Title: Suberic acid

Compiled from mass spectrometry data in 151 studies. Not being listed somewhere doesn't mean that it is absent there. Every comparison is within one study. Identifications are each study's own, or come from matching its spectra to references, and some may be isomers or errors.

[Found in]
- blood plasma (Homo sapiens) — 17 studies
- feces (Homo sapiens) — 13 studies
- blood serum (Homo sapiens) — 11 studies
- urine (Homo sapiens) — 11 studies
- blood serum (Mus musculus) — 10 studies
- blood plasma (Mus musculus) — 6 studies
- liver (Mus musculus) — 6 studies
- cecal contents (Mus musculus) — 5 studies
- blood plasma (Rattus norvegicus) — 4 studies
- feces (Mus musculus) — 3 studies
- heart (Mus musculus) — 3 studies
- feces (microbial community with Homo sapiens) — 3 studies
- skeletal muscle (Bos taurus) — 2 studies
- leaf (Lactuca sativa) — 2 studies
- urine (Mus musculus) — 2 studies
- eggs (Aedes albopictus) — 1 study
- whole animal (Aphaenogaster picea) — 1 study
- seedling (Arabidopsis thaliana) — 1 study
- shoot (Arabidopsis thaliana) — 1 study
- plant tissue (Astragalus membranaceus) — 1 study
- plant tissue (Bassia scoparia) — 1 study
- hypocotyl explant (Brassica napus) — 1 study
- several tissues (Callistemon rigidus) — 1 study
- blood serum (Canis lupus familiaris) — 1 study
- blood plasma (Capra hircus) — 1 study
- milk (Capra hircus) — 1 study
- plant tissue (Clematis chinensis) — 1 study
- mother bulb (Corydalis yanhusuo) — 1 study
- son bulb (Corydalis yanhusuo) — 1 study
- pickles (Cucumis sativus) — 1 study
- larva (Danio rerio) — 1 study
- head (Drosophila melanogaster) — 1 study
- fruit (Eriobotrya japonica) — 1 study
- cultured cells (Escherichia coli) — 1 study
- colon (Homo sapiens) — 1 study
- pancreas (Homo sapiens) — 1 study
- keratinocytes (Homo sapiens) — 1 study
- melanoma cells (Homo sapiens) — 1 study
- sputum (Homo sapiens) — 1 study
- pancreatic cyst fluid (Homo sapiens) — 1 study
- blood (Homo sapiens) — 1 study
- fibroblasts (Homo sapiens) — 1 study
- BeWo cells (Homo sapiens) — 1 study
- muscle (Homo sapiens) — 1 study
- blood serum (Homo sapiens with Plasmodium falciparum) — 1 study
- liver (Homo sapiens) — 1 study
- breast milk (Homo sapiens) — 1 study
- HOG cells (Homo sapiens) — 1 study
- saliva (Homo sapiens) — 1 study
- intestinal lumen (Homo sapiens) — 1 study
- stool (Homo sapiens) — 1 study
- thyroid (Homo sapiens) — 1 study
- amniotic fluid (Homo sapiens) — 1 study
- HEK293 cells (Homo sapiens) — 1 study
- cerebrospinal fluid (Homo sapiens) — 1 study
- vitreous humor (Homo sapiens) — 1 study
- IMR-90 cells (Homo sapiens) — 1 study
- HEK293T cells (Homo sapiens) — 1 study
- clear cell renal cell carcinoma (Homo sapiens) — 1 study
- kidney (Homo sapiens) — 1 study
- plant tissue (Hypericum longistylum) — 1 study
- plant tissue (Ilex latifolia) — 1 study
- plant tissue (Lycium chinense) — 1 study
- liver (Macaca fascicularis) — 1 study
- blood serum (Macaca fascicularis) — 1 study
- hepatic portal vein serum (Macaca fascicularis) — 1 study
- blood plasma (Macaca mulatta) — 1 study
- plant tissue (Manihot esculenta) — 1 study
- silage (Medicago sativa) — 1 study
- NIH-3T3 cells (Mus musculus) — 1 study
- glioblastoma neurospheres (Mus musculus) — 1 study
- placenta (Mus musculus) — 1 study
- cecal contents (Mus musculus with Clostridioides difficile) — 1 study
- kidney cortex (Mus musculus) — 1 study
- cecal contents (Mus musculus with Bacteroides thetaiotaomicron) — 1 study
- cecal contents (Mus musculus with Clostridium sporogenes) — 1 study
- cecal contents (Mus musculus with Anaerostipes sp.) — 1 study
- cecal contents (Mus musculus with Citrobacter portucalensis) — 1 study
- feces (Mus musculus with Bacteroides thetaiotaomicron) — 1 study
- feces (Mus musculus with Clostridium sporogenes) — 1 study
- feces (Mus musculus with Anaerostipes sp.) — 1 study
- feces (Mus musculus with Citrobacter portucalensis) — 1 study
- blood serum (Mus musculus with Bacteroides thetaiotaomicron with Collinsella aerofaciens with Eubacterium rectale with Parabacteroides distasonis with Edwardsiella tarda) — 1 study
- blood serum (Mus musculus with Bacteroides thetaiotaomicron with Collinsella aerofaciens with Eubacterium rectale with Parabacteroides distasonis with Edwardsiella tarda with Clostridium sporogenes) — 1 study
- blood serum (Mus musculus with Bacteroides thetaiotaomicron) — 1 study
- blood serum (Mus musculus with Clostridium sporogenes) — 1 study
- blood serum (Mus musculus with Anaerostipes sp.) — 1 study
- blood serum (Mus musculus with Citrobacter portucalensis) — 1 study
- urine (Mus musculus with Bacteroides thetaiotaomicron with Collinsella aerofaciens with Eubacterium rectale with Parabacteroides distasonis with Edwardsiella tarda) — 1 study
- urine (Mus musculus with Bacteroides thetaiotaomicron with Collinsella aerofaciens with Eubacterium rectale with Parabacteroides distasonis with Edwardsiella tarda with Clostridium sporogenes) — 1 study
- urine (Mus musculus with Bacteroides thetaiotaomicron) — 1 study
- urine (Mus musculus with Anaerostipes sp.) — 1 study
- urine (Mus musculus with Citrobacter portucalensis) — 1 study
- blood plasma (Mus musculus with Plasmodium chabaudi) — 1 study
- hippocampus (Mus musculus) — 1 study
- hypothalamus (Mus musculus) — 1 study
- medulla (Mus musculus) — 1 study
- midbrain (Mus musculus) — 1 study
- olfactory bulb (Mus musculus) — 1 study
- pons (Mus musculus) — 1 study
- thalamus (Mus musculus) — 1 study
- basal ganglia (Mus musculus) — 1 study
- cecum (Mus musculus with Escherichia coli) — 1 study
- cecum (Mus musculus) — 1 study
- cerebrospinal fluid (Mus musculus) — 1 study
- spleen (Mus musculus) — 1 study
- cecal contents (Mus musculus with Eggerthella lenta) — 1 study
- large intestine contents (Mus musculus) — 1 study
- large intestine contents (Mus musculus with Eggerthella lenta) — 1 study
- small intestine contents (Mus musculus) — 1 study
- small intestine contents (Mus musculus with Eggerthella lenta) — 1 study
- colon contents (Mus musculus) — 1 study
- colon mucosa (Mus musculus) — 1 study
- extraocular muscle (Mus musculus) — 1 study
- feces (Mus musculus with Limosilactobacillus reuteri) — 1 study
- cerebral cortex (Mus musculus) — 1 study
- CD4+ T cells (Mus musculus) — 1 study
- portal vein plasma (Mus musculus) — 1 study
- leaf (Oryza sativa) — 1 study
- grain (Oryza sativa) — 1 study
- mixed tissues (Oryza sativa) — 1 study
- rumen fluid (Ovis aries) — 1 study
- leaf (Populus tremula x Populus tremuloides) — 1 study
- feces (Rattus norvegicus) — 1 study
- hippocampus (Rattus norvegicus) — 1 study
- amniotic fluid (Rattus norvegicus) — 1 study
- kidney (Rattus norvegicus) — 1 study
- liver (Rattus norvegicus) — 1 study
- brown adipose tissue (Rattus norvegicus) — 1 study
- urine (Rattus norvegicus) — 1 study
- heart (Rattus norvegicus) — 1 study
- cerebral cortex (Rattus norvegicus) — 1 study
- plant tissue (Rostellularia procumbens) — 1 study
- adult female worms (Schistosoma mansoni) — 1 study
- plant tissue (Scutellaria barbata) — 1 study
- ovary (Solanum lycopersicum) — 1 study
- ketchup (Solanum lycopersicum) — 1 study
- tomato (Solanum lycopersicum) — 1 study
- plant tissue (Stachyurus yunnanensis) — 1 study
- cultured cells (Vibrio cholerae) — 1 study
- tadpole (Xenopus tropicalis) — 1 study
- tail (Xenopus tropicalis) — 1 study
- leaf (Zea mays) — 1 study

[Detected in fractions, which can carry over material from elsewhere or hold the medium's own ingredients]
- egg, polar extract (Apis mellifera) — 1 study
- cultured cells, culture medium (Eggerthella lenta) — 1 study
- BeWo cells, culture medium (Homo sapiens) — 1 study
- culture medium (Homo sapiens) — 1 study
- cultured cells, culture medium (Veillonella parvula) — 1 study
- reactor water, culture medium (microbial community) — 1 study

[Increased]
- low-dose glucagon vs placebo, both at 71 h of infusion [blood plasma of healthy adults with overweight or obesity]: 2-fold (n=10)
- high-dose glucagon vs placebo, both at 71 h of infusion [blood plasma of healthy adults with overweight or obesity]: 1.6-fold (n=10)
- male vs female, sedentary controls [blood plasma of adult male F344 rats vs blood plasma of adult female F344 rats]: 2.4-fold (n=5)
- SPF microbiota colonization vs germ-free [serum of 12-week-old mice]: 1.6-fold (n=6)
- STZ plus high-fat diet (STAM) vs control at 4 weeks of age [serum of male C57BL/6 STAM-model mice at 4 weeks of age]: 2.2-fold (n=5)
- Bacteroides thetaiotaomicron mono-colonization vs germ-free [cecal contents of adult male Swiss Webster mice]: 3-fold (n=4)
- Clostridium sporogenes mono-colonization vs germ-free [cecal contents of adult male Swiss Webster mice]: 1.9-fold (n=4)
- simplified microbiota colonization vs germ-free [cecum content of 12-week-old mice]: 1.7-fold (n=8)
- SPF microbiota colonization vs germ-free [cecum content of 12-week-old mice]: 2-fold (n=7)
- 129S1 vs C57BL/6J [cecal contents of male 129S1 mice fed a high-fat diet vs cecal contents of male C57BL/6J mice fed a high-fat diet]: 2.7-fold (n=6)
- Bacteroides thetaiotaomicron mono-colonization vs germ-free [feces of adult male Swiss Webster mice]: 1.6-fold (n=4)
- LPS (1 mg/kg, 18 h) vs sham control [hearts of aged (24-month-old) male C57BL/6J mice]: 2.7-fold (n=5)
- maturity period vs expansion period [mother bulbs of field-grown Corydalis yanhusuo]: 3.8-fold (n=3)
- maturity period vs expansion period [son bulbs of field-grown Corydalis yanhusuo]: 2-fold (n=3)

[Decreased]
- septic shock with gram-negative bloodstream infection vs ICU controls [blood plasma of adult intensive care unit patients]: 2-fold (n=21)
- Plasmodium falciparum malaria vs before infection [serum of children]: 12-fold (n=99)
- offspring high-fat diet vs control diet, mothers on control diet [serum of adult male C57BL/6J mice]: 3-fold (n=7)
- 30 h after C. difficile challenge vs before challenge [cecal content of cefoperazone-treated adult C57BL/6 mice]: 2.9-fold (n=7)
- galactooligosaccharide diet vs control diet [colonic contents of adult C57BL/6 mice]: 7.9-fold (n=6)
- Crohn's disease vs non-IBD controls [human stool samples]: 2.5-fold (n=56)
- age 2 months vs birth [feces of infants and young children]: 3.5-fold (n=40)
- age 6 months vs birth [feces of infants and young children]: 4-fold (n=40)
- green LED (510 nm) vs white fluorescent light, 1 day at 300 µmol/(m2 s) [third leaf of red leaf lettuce (cv. Banchu Red Fire) seedlings grown hydroponically]: 2.2-fold (n=5)
- green LED (524 nm) vs white fluorescent light, 1 day at 300 µmol/(m2 s) [third leaf of red leaf lettuce (cv. Banchu Red Fire) seedlings grown hydroponically]: 1.6-fold (n=5)
- 400 mg/L CTAB vs 160 mg/L CTAB, both without added ammonium at high oxygen pressure [filtered water from membrane biofilm reactors degrading CTAB, composite and polypropylene membranes pooled]: 5.5-fold (n=6)
- Clostridium sporogenes mono-colonization vs germ-free [urine of adult male Swiss Webster mice]: 5.7-fold (n=3)